== XP_020955494.1 (histone H1.5), Sus scrofa ==

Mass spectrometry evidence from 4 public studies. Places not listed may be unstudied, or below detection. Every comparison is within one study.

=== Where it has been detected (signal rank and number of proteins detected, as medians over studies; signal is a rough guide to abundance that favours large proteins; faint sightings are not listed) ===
muscle satellite cells: #54 of 2700 (1 study)
mandibular alveolar bone: #70 of 400 (1 study)
maxillary alveolar bone: #73 of 430 (1 study)
skeletal muscle (thigh): #220 of 1700 (1 study)
skeletal muscle (upper arm): #430 of 1600 (1 study)
biceps femoris muscle: #450 of 910 (1 study)
triceps brachii muscle: #470 of 950 (1 study)
heart: #560 of 1300 (2 studies, 550 to 570)

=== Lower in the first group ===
differentiated vs proliferating, DMD — satellite cells isolated from skeletal muscle of 3-day-old pigs and expanded in culture — 2× (n=4)